**Universal stress protein E (uspE), Escherichia coli**

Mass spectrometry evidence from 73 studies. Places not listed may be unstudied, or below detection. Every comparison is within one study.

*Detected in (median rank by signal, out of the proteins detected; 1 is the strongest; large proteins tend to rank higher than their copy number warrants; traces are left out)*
• cultured cells (Escherichia coli with Eggerthella lenta)	no. 260 of 1300 (1 study)
• biofilm	no. 370 of 2100 (2 studies, 330 to 400)
• adhered cells	no. 280 of 1000 (1 study)
• cultured cells (Escherichia coli with Escherichia phage hildybeyeler)	no. 440 of 2400 (1 study)
• cultured cells	no. 420 of 1600 (64 studies, middle half 320 to 650)
• cultured cells (Escherichia coli with Piromyces finnis)	no. 510 of 1600 (1 study)
• cultured cells (Escherichia coli with Escherichia virus T7)	no. 1100 of 2700 (1 study)
• SNU-C5 cells (Homo sapiens with Escherichia coli)	no. 5500 of 9100 (1 study)

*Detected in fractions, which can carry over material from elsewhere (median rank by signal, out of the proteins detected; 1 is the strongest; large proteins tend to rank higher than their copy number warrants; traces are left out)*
• culture medium (Escherichia phage lambda with Escherichia coli)	no. 280 of 1500 (1 study)
• cultured cells, membrane vesicles	no. 350 of 1500 (1 study)
• cultured cells, membrane vesicles, gradient fraction 8	no. 420 of 2000 (1 study)
• cultured cells, membrane vesicles, gradient fraction 7	no. 440 of 2000 (1 study)
• cultured cells, membranes	no. 470 of 2000 (1 study)
• cultured cells, membrane vesicles, gradient fraction 11	no. 520 of 1900 (1 study)
• cultured cells, membrane vesicles, gradient fraction 5	no. 540 of 2000 (1 study)
• cultured cells, membrane vesicles, gradient fraction 6	no. 550 of 2000 (1 study)
• cultured cells, soluble fraction	no. 580 of 2100 (1 study)
• cultured cells, membrane vesicles, gradient fraction 4	no. 560 of 2000 (1 study)
• cultured cells, insoluble fraction	no. 650 of 2200 (1 study)

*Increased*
• Escherichia coli K-12 cells; valine added vs no addition, editing-deficient IleRS with clpB deletion: 1.6-fold (n=4)
• Escherichia coli K-12 DH5α cells grown in M9LB medium; early stationary phase vs exponential phase: 1.8-fold (n=3)
• OOPS interphase (protein-RNA adducts) from UV-cross-linked Escherichia coli K-12 DH5α cells grown in M9LB medium; early stationary phase vs exponential phase: 1.4-fold (n=3)
• Escherichia coli BW25113 cells grown in M9 minimal medium; argR deletion vs wild type, both in glucose plus casamino acids: 1.5-fold (n=3)
• human SNU-C5 colorectal cancer cells; EPEC-0 infection (2 h) vs uninfected: 9.9-fold (n=2)
• human SNU-C5 colorectal cancer cells; EPEC-1 infection (2 h) vs uninfected: 53-fold (n=2)
• human SNU-C5 colorectal cancer cells; EPEC-2 infection (2 h) vs uninfected: 38-fold (n=2)
• human SNU-C5 colorectal cancer cells; EPEC-1 TirAA infection (2 h) vs uninfected: 66-fold (n=2)

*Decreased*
• Escherichia coli K-12 MG1655 cells grown in MOPS glucose minimal medium; aerobic vs anaerobic growth, wild type: 2.2-fold (n=3)
• Escherichia coli K-12 cells growing in LB; 90 min outgrowth vs stationary phase (0 min): 6.4-fold (n=2)
• Escherichia coli K-12 MG1655 cells grown in Gutnick minimal medium and nitrogen-starved for 24 h; hfq deletion vs wild type: 1.4-fold (n=3)
• Escherichia coli K-12 cultures; reduced CM-AMP1 (sub-lethal) vs untreated: 1.8-fold (n=5)
• Escherichia coli ATCC 25922 grown to early stationary phase in Mueller-Hinton broth; nitroxoline-resistant mutant M10 vs wild type: 1.8-fold (n=4)
• Escherichia coli K-12 MG1655 cultures; 5x rnpA49 amplification vs rnpA49 parent, both at 40 C: 1.3-fold (n=2)
• Escherichia coli ATCC 25922 cells grown in LB to early stationary phase; corramycin (0.125x MIC) vs DMSO: 2-fold (n=4)
• Escherichia coli BW25113 cells grown in M9 minimal medium; glucose plus casamino acids vs glucose only, wild type: 2.3-fold (n=3)
• Escherichia coli BW25113 cells grown in M9 minimal medium; glucose plus casamino acids vs glucose only, argR deletion: 1.7-fold (n=3)
• Escherichia coli cells grown in M9 minimal medium; glucose plus casamino acids vs glucose only, strain LY177: 2.5-fold (n=3)

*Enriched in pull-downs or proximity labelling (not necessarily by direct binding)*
• soluble lysate of Escherichia coli on Ni-NTA columns; Resc4 pull-down vs column without bait: quantified only in Resc4 bait (n=2)